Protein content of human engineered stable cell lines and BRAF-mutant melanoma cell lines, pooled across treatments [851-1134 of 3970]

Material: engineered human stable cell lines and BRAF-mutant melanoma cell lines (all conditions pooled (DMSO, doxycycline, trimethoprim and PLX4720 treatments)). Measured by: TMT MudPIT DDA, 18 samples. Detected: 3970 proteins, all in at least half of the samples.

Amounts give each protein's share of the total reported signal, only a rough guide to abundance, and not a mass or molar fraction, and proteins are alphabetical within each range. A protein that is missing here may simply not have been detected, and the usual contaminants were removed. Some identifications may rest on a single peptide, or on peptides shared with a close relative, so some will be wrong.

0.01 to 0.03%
ACADM Medium-chain specific acyl-CoA dehydrogenase, mitochondrial [P11310]
ACAT2 Acetyl-CoA acetyltransferase, cytosolic [Q9BWD1]
ACBD3 Golgi resident protein GCP60 [Q9H3P7]
ACP1 Low molecular weight phosphotyrosine protein phosphatase [P24666]
ACSL3 Fatty acid CoA ligase Acsl3 [O95573]
ACTR1A Alpha-centractin [P61163]
ACTR2 Actin-related protein 2 [P61160]
ADD1 Alpha-adducin [P35611]
ADH5 Alcohol dehydrogenase class-3 [P11766]
ADRM1 Proteasomal ubiquitin receptor ADRM1 [Q16186]
AFDN Afadin [P55196]
AKR1A1 Aldo-keto reductase family 1 member A1 [P14550]
ALDH3A2 Aldehyde dehydrogenase family 3 member A2 [P51648]
AP2M1 AP-2 complex subunit mu [Q96CW1]
AP3S1 AP-3 complex subunit sigma-1 [Q92572]
ARF5 ADP-ribosylation factor 5 [P84085]
ARFGAP1 ADP-ribosylation factor GTPase-activating protein 1 [Q8N6T3]
ARFGAP2 ADP-ribosylation factor GTPase-activating protein 2 [Q8N6H7]
ARMC6 Armadillo repeat-containing protein 6 [Q6NXE6]
ATP5MF ATP synthase F(0) complex subunit f, mitochondrial [P56134]
ATP6V1B2 V-type proton ATPase subunit B, brain isoform [P21281]
ATXN10 Ataxin-10 [Q9UBB4]
BAX Apoptosis regulator BAX [Q07812]
BAZ1A Bromodomain adjacent to zinc finger domain protein 1A [Q9NRL2]
BLMH Bleomycin hydrolase [Q13867]
BTF3L4 Transcription factor BTF3 homolog 4 [Q96K17]
C9orf78 Splicing factor C9orf78 [Q9NZ63]
CAPZA2 F-actin-capping protein subunit alpha-2 [P47755]
CCDC6 Coiled-coil domain-containing protein 6 [Q16204]
CCDC86 Coiled-coil domain-containing protein 86 [Q9H6F5]
CD2BP2 CD2 antigen cytoplasmic tail-binding protein 2 [O95400]
CDC27 Cell division cycle protein 27 homolog [P30260]
CEBPZ CCAAT/enhancer-binding protein zeta [Q03701]
CELF2 CUGBP Elav-like family member 2 [O95319]
CEP170 Centrosomal protein of 170 kDa [Q5SW79]
CHERP Calcium homeostasis endoplasmic reticulum protein [Q8IWX8]
CISD2 CDGSH iron-sulfur domain-containing protein 2 [Q8N5K1]
CLIC4 Chloride intracellular channel protein 4 [Q9Y696]
CLNS1A Methylosome subunit pICln [P54105]
CLPP ATP-dependent Clp protease proteolytic subunit, mitochondrial [Q16740]
CMPK1 UMP-CMP kinase [P30085]
CNOT1 CCR4-NOT transcription complex subunit 1 [A5YKK6]
COA7 Cytochrome c oxidase assembly factor 7 [Q96BR5]
COPS3 COP9 signalosome complex subunit 3 [Q9UNS2]
COPZ1 Coatomer subunit zeta-1 [P61923]
COX6B1 Cytochrome c oxidase subunit 6B1 [P14854]
CPD Carboxypeptidase D [O75976]
CPSF6 Cleavage and polyadenylation specificity factor subunit 6 [Q16630]
CPVL Probable serine carboxypeptidase CPVL [Q9H3G5]
CROT Peroxisomal carnitine O-octanoyltransferase [Q9UKG9]
CSRP2 Cysteine and glycine-rich protein 2 [Q16527]
CTNNB1 Catenin beta-1 [P35222]
CUL2 Cullin-2 [Q13617]
CUL4B Cullin-4B [Q13620]
DCTPP1 dCTP pyrophosphatase 1 [Q9H773]
DDX23 Probable ATP-dependent RNA helicase DDX23 [Q9BUQ8]
DDX54 ATP-dependent RNA helicase DDX54 [Q8TDD1]
DFFA DNA fragmentation factor subunit alpha [O00273]
DHFR Dihydrofolate reductase [P00374]
DHX16 Pre-mRNA-splicing factor ATP-dependent RNA helicase DHX16 [O60231]
DIDO1 Death-inducer obliterator 1 [Q9BTC0]
DLGAP5 Disks large-associated protein 5 [Q15398]
DNAJA2 DnaJ homolog subfamily A member 2 [O60884]
DNAJA3 DnaJ homolog subfamily A member 3, mitochondrial [Q96EY1]
DNAJC2 DnaJ homolog subfamily C member 2 [Q99543]
DNM1L Dynamin-1-like protein [O00429]
DNM2 Dynamin-2 [P50570]
DOCK7 Dedicator of cytokinesis protein 7 [Q96N67]
DSG2 Desmoglein-2 [Q14126]
DTYMK Thymidylate kinase [P23919]
DYNC1I2 Cytoplasmic dynein 1 intermediate chain 2 [Q13409]
EDC3 Enhancer of mRNA-decapping protein 3 [Q96F86]
EFHD2 EF-hand domain-containing protein D2 [Q96C19]
EIF1AX Eukaryotic translation initiation factor 1A, X-chromosomal [P47813]
EIF2B2 Translation initiation factor eIF2B subunit beta [P49770]
EIF2B4 Translation initiation factor eIF2B subunit delta [Q9UI10]
EIF3E Eukaryotic translation initiation factor 3 subunit E [P60228]
EIF3J Eukaryotic translation initiation factor 3 subunit J [O75822]
EIF4A3 Eukaryotic initiation factor 4A-III [P38919]
EIF4G3 Eukaryotic translation initiation factor 4 gamma 3 [O43432]
ELAC2 Zinc phosphodiesterase ELAC protein 2 [Q9BQ52]
EML4 Echinoderm microtubule-associated protein-like 4 [Q9HC35]
ENSA Alpha-endosulfine [O43768]
FABP5 Fatty acid-binding protein 5 [Q01469]
FAF1 FAS-associated factor 1 [Q9UNN5]
FAM3C Protein FAM3C [Q92520]
FAM98B Protein FAM98B [Q52LJ0]
FBL rRNA 2'-O-methyltransferase fibrillarin [P22087]
FH Fumarate hydratase, mitochondrial [P07954]
FLOT1 Flotillin-1 [O75955]
GAPVD1 GTPase-activating protein and VPS9 domain-containing protein 1 [Q14C86]
GARS1 Glycine--tRNA ligase [P41250]
GFPT1 Glutamine--fructose-6-phosphate aminotransferase [isomerizing] 1 [Q06210]
GLRX3 Glutaredoxin-3 [O76003]
GLS Glutaminase kidney isoform, mitochondrial [O94925]
GNB1 Guanine nucleotide-binding protein G(I)/G(S)/G(T) subunit beta-1 [P62873]
GNL2 Nucleolar GTP-binding protein 2 [Q13823]
GOLGB1 Golgin subfamily B member 1 [Q14789]
GPS1 COP9 signalosome complex subunit 1 [Q13098]
GTF2F1 General transcription factor IIF subunit 1 [P35269]
GTF3C1 General transcription factor 3C polypeptide 1 [Q12789]
GTPBP4 GTP-binding protein 4 [Q9BZE4]
H2BC21 Histone H2B type 2-E [Q16778]
HAT1 Histone acetyltransferase type B catalytic subunit [O14929]
HECTD1 E3 ubiquitin-protein ligase HECTD1 [Q9ULT8]
HGS Hepatocyte growth factor-regulated tyrosine kinase substrate [O14964]
HM13 Signal peptide peptidase [Q8TCT9]
HMGB3 High mobility group protein B3 [O15347]
HMGN2 Non-histone chromosomal protein HMG-17 [P05204]
HNRNPA0 Heterogeneous nuclear ribonucleoprotein A0 [Q13151]
HNRNPUL1 Heterogeneous nuclear ribonucleoprotein U-like protein 1 [Q9BUJ2]
HSPA14 Heat shock 70 kDa protein 14 [Q0VDF9]
HSPBP1 Hsp70-binding protein 1 [Q9NZL4]
HYPK Huntingtin-interacting protein K [Q9NX55]
IDE Insulin-degrading enzyme [P14735]
ILF2 Interleukin enhancer-binding factor 2 [Q12905]
IPO4 Importin-4 [Q8TEX9]
JPT2 Jupiter microtubule associated homolog 2 [Q9H910]
KCTD12 BTB/POZ domain-containing protein KCTD12 [Q96CX2]
KIFBP KIF-binding protein [Q96EK5]
KPNA6 Importin subunit alpha-7 [O60684]
LIN7C Protein lin-7 homolog C [Q9NUP9]
LMOD1 Leiomodin-1 [P29536]
LUC7L Putative RNA-binding protein Luc7-like 1 [Q9NQ29]
LYAR Cell growth-regulating nucleolar protein [Q9NX58]
LZIC Protein LZIC [Q8WZA0]
MAGED2 Melanoma-associated antigen D2 [Q9UNF1]
MAPK1 Mitogen-activated protein kinase 1 [P28482]
MCMBP Mini-chromosome maintenance complex-binding protein [Q9BTE3]
MDC1 Mediator of DNA damage checkpoint protein 1 [Q14676]
MDN1 Midasin [Q9NU22]
MICOS13 MICOS complex subunit MIC13 [Q5XKP0]
MLEC Malectin [Q14165]
MMAB Corrinoid adenosyltransferase MMAB [Q96EY8]
MPDZ Multiple PDZ domain protein [O75970]
MRE11 Double-strand break repair protein MRE11 [P49959]
MRPL12 Large ribosomal subunit protein bL12m [P52815]
MRPL15 Large ribosomal subunit protein uL15m [Q9P015]
MRPL46 Large ribosomal subunit protein mL46 [Q9H2W6]
MRPL53 Large ribosomal subunit protein mL53 [Q96EL3]
MRPS18A Large ribosomal subunit protein mL66 [Q9NVS2]
MRPS34 Small ribosomal subunit protein mS34 [P82930]
MRPS5 Small ribosomal subunit protein uS5m [P82675]
MT-CO2 Cytochrome c oxidase subunit 2 [P00403]
MTPN Myotrophin [P58546]
MYDGF Myeloid-derived growth factor [Q969H8]
MYL12B Myosin regulatory light chain 12B [O14950]
NAA10 N-alpha-acetyltransferase 10 [P41227]
NAA25 N-alpha-acetyltransferase 25, NatB auxiliary subunit [Q14CX7]
NAMPT Nicotinamide phosphoribosyltransferase [P43490]
NANS N-acetylneuraminate-9-phosphate synthase [Q9NR45]
NAPA Alpha-soluble NSF attachment protein [P54920]
NCAPH Condensin complex subunit 2 [Q15003]
NDRG1 Protein NDRG1 [Q92597]
NDUFB10 NADH dehydrogenase [ubiquinone] 1 beta subcomplex subunit 10 [O96000]
NDUFV2 NADH dehydrogenase [ubiquinone] flavoprotein 2, mitochondrial [P19404]
NIT2 Omega-amidase NIT2 [Q9NQR4]
NMT1 Glycylpeptide N-tetradecanoyltransferase 1 [P30419]
NOP53 Ribosome biogenesis protein NOP53 [Q9NZM5]
NPLOC4 Nuclear protein localization protein 4 homolog [Q8TAT6]
NTMT1 N-terminal Xaa-Pro-Lys N-methyltransferase 1 [Q9BV86]
NUP133 Nuclear pore complex protein Nup133 [Q8WUM0]
NUP155 Nuclear pore complex protein Nup155 [O75694]
NUP214 Nuclear pore complex protein Nup214 [P35658]
NUP50 Nuclear pore complex protein Nup50 [Q9UKX7]
NUP98 Nuclear pore complex protein Nup98-Nup96 [P52948]
OSBP Oxysterol-binding protein 1 [P22059]
OTUB1 Ubiquitin thioesterase OTUB1 [Q96FW1]
PAK4 Serine/threonine-protein kinase PAK 4 [O96013]
PBRM1 Protein polybromo-1 [Q86U86]
PDCD10 Programmed cell death protein 10 [Q9BUL8]
PDCD4 Programmed cell death protein 4 [Q53EL6]
PDHA1 Pyruvate dehydrogenase E1 component subunit alpha, somatic form, mitochondrial [P08559]
PDHX Pyruvate dehydrogenase protein X component, mitochondrial [O00330]
PES1 Pescadillo homolog [O00541]
PFDN6 Prefoldin subunit 6 [O15212]
PGLS 6-phosphogluconolactonase [O95336]
PGM2 Phosphopentomutase [Q96G03]
PGM3 Phosphoacetylglucosamine mutase [O95394]
PGP Glycerol-3-phosphate phosphatase [A6NDG6]
PHF5A PHD finger-like domain-containing protein 5A [Q7RTV0]
PLIN3 Perilipin-3 [O60664]
PLOD1 Procollagen-lysine,2-oxoglutarate 5-dioxygenase 1 [Q02809]
PMPCA Mitochondrial-processing peptidase subunit alpha [Q10713]
PPAN Suppressor of SWI4 1 homolog [Q9NQ55]
PPIE Peptidyl-prolyl cis-trans isomerase E [Q9UNP9]
PPIH Peptidyl-prolyl cis-trans isomerase H [O43447]
PPP1CB Serine/threonine-protein phosphatase PP1-beta catalytic subunit [P62140]
PPP5C Serine/threonine-protein phosphatase 5 [P53041]
PRDX4 Peroxiredoxin-4 [Q13162]
PREP Prolyl endopeptidase [P48147]
PSMD14 26S proteasome non-ATPase regulatory subunit 14 [O00487]
PSMD4 26S proteasome non-ATPase regulatory subunit 4 [P55036]
PSMD9 26S proteasome non-ATPase regulatory subunit 9 [O00233]
PTCD3 Small ribosomal subunit protein mS39 [Q96EY7]
PTK7 Inactive tyrosine-protein kinase 7 [Q13308]
PTRHD1 Putative peptidyl-tRNA hydrolase PTRHD1 [Q6GMV3]
PUM1 Pumilio homolog 1 [Q14671]
PWP1 Periodic tryptophan protein 1 homolog [Q13610]
RAB14 Ras-related protein Rab-14 [P61106]
RAB2A Ras-related protein Rab-2A [P61019]
RAB3GAP2 Rab3 GTPase-activating protein non-catalytic subunit [Q9H2M9]
RAD21 Double-strand-break repair protein rad21 homolog [O60216]
RALA Ras-related protein Ral-A [P11233]
RBM12 RNA-binding protein 12 [Q9NTZ6]
RBM28 RNA-binding protein 28 [Q9NW13]
RBM8A RNA-binding protein 8A [Q9Y5S9]
RFC2 Replication factor C subunit 2 [P35250]
RFC4 Replication factor C subunit 4 [P35249]
RGS10 Regulator of G-protein signaling 10 [O43665]
RHOC Rho-related GTP-binding protein RhoC [P08134]
RNF20 E3 ubiquitin-protein ligase BRE1A [Q5VTR2]
RO60 RNA-binding protein RO60 [P10155]
RPAP3 RNA polymerase II-associated protein 3 [Q9H6T3]
RPS15 Small ribosomal subunit protein uS19 [P62841]
RPS17 Small ribosomal subunit protein eS17 [P08708]
RRM2 Ribonucleoside-diphosphate reductase subunit M2 [P31350]
RRP1B Ribosomal RNA processing protein 1 homolog B [Q14684]
S100A13 Protein S100-A13 [Q99584]
SAR1A Small COPII coat GTPase SAR1A [Q9NR31]
SARNP SAP domain-containing ribonucleoprotein [P82979]
SCAF11 Protein SCAF11 [Q99590]
SCAMP3 Secretory carrier-associated membrane protein 3 [O14828]
SDHA Succinate dehydrogenase [ubiquinone] flavoprotein subunit, mitochondrial [P31040]
SEC13 Protein SEC13 homolog [P55735]
SEC16A Protein transport protein Sec16A [O15027]
SEC22B Vesicle-trafficking protein SEC22b [O75396]
SEC23B Protein transport protein Sec23B [Q15437]
SEC24C Protein transport protein Sec24C [P53992]
SEC63 Translocation protein SEC63 homolog [Q9UGP8]
SEPTIN9 Septin-9 [Q9UHD8]
SH3GLB1 Endophilin-B1 [Q9Y371]
SHTN1 Shootin-1 [A0MZ66]
SLC16A1 Monocarboxylate transporter 1 [P53985]
SLC25A13 Electrogenic aspartate/glutamate antiporter SLC25A13, mitochondrial [Q9UJS0]
SLC3A2 Amino acid transporter heavy chain SLC3A2 [P08195]
SLIRP SRA stem-loop-interacting RNA-binding protein, mitochondrial [Q9GZT3]
SMARCA4 SWI/SNF-related matrix-associated actin-dependent regulator of chromatin subfamily A member 4 [P51532]
SNAP29 Synaptosomal-associated protein 29 [O95721]
SNCA Alpha-synuclein [P37840]
SNW1 SNW domain-containing protein 1 [Q13573]
SON Protein SON [P18583]
SPART Spartin [Q8N0X7]
SRI Sorcin [P30626]
SRM Spermidine synthase [P19623]
SRP9 Signal recognition particle 9 kDa protein [P49458]
SRPRA Signal recognition particle receptor subunit alpha [P08240]
SRSF2 Serine/arginine-rich splicing factor 2 [Q01130]
STAM Signal transducing adapter molecule 1 [Q92783]
STT3A Dolichyl-diphosphooligosaccharide--protein glycosyltransferase subunit STT3A [P46977]
STX7 Syntaxin-7 [O15400]
SUGT1 Protein SGT1 homolog [Q9Y2Z0]
SUPT5H Transcription elongation factor SPT5 [O00267]
SUPT6H Transcription elongation factor SPT6 [Q7KZ85]
TBRG4 FAST kinase domain-containing protein 4 [Q969Z0]
TCEA1 Transcription elongation factor A protein 1 [P23193]
THOP1 Thimet oligopeptidase [P52888]
TJP2 Tight junction protein 2 [Q9UDY2]
TKFC Triokinase/FMN cyclase [Q3LXA3]
TLN2 Talin-2 [Q9Y4G6]
TMEM109 Voltage-gated monoatomic cation channel TMEM109 [Q9BVC6]
TMOD3 Tropomodulin-3 [Q9NYL9]
TMX1 Thioredoxin-related transmembrane protein 1 [Q9H3N1]
TPP2 Tripeptidyl-peptidase 2 [P29144]
TSNAX Translin-associated protein X [Q99598]
TTC4 Tetratricopeptide repeat protein 4 [O95801]
TUBB6 Tubulin beta-6 chain [Q9BUF5]
U2AF1 Splicing factor U2AF 35 kDa subunit [Q01081]
U2AF2 Splicing factor U2AF 65 kDa subunit [P26368]
UBA6 Ubiquitin-like modifier-activating enzyme 6 [A0AVT1]
UBE2K Ubiquitin-conjugating enzyme E2 K [P61086]
UBE2L3 Ubiquitin-conjugating enzyme E2 L3 [P68036]
UHRF1 E3 ubiquitin-protein ligase UHRF1 [Q96T88]
UQCRFS1 Cytochrome b-c1 complex subunit Rieske, mitochondrial [P47985]
USP10 Ubiquitin carboxyl-terminal hydrolase 10 [Q14694]
USP39 Ubiquitin carboxyl-terminal hydrolase 39 [Q53GS9]
VAPB Vesicle-associated membrane protein-associated protein B/C [O95292]
VAT1 Synaptic vesicle membrane protein VAT-1 homolog [Q99536]
VMP1 Vacuole membrane protein 1 [Q96GC9]
VPS35 Vacuolar protein sorting-associated protein 35 [Q96QK1]
WDR18 WD repeat-containing protein 18 [Q9BV38]
ZC3HAV1 Zinc finger CCCH-type antiviral protein 1 [Q7Z2W4]
ZFYVE16 Zinc finger FYVE domain-containing protein 16 [Q7Z3T8]
ZNF638 Zinc finger protein 638 [Q14966]